Sus scrofa FAT atypical cadherin 1 (FAT1)

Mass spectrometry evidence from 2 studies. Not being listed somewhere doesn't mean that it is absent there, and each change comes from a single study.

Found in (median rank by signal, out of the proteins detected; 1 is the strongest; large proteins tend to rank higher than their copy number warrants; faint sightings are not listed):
- right ventricle | rank 2700 of 5000 (1 study)
- left atrium | rank 2700 of 5200 (1 study)
- left ventricle | rank 2700 of 5000 (1 study)
- pancreatic ductal organoids | rank 3700 of 8300 (1 study)
- right atrium | rank 2900 of 5200 (1 study)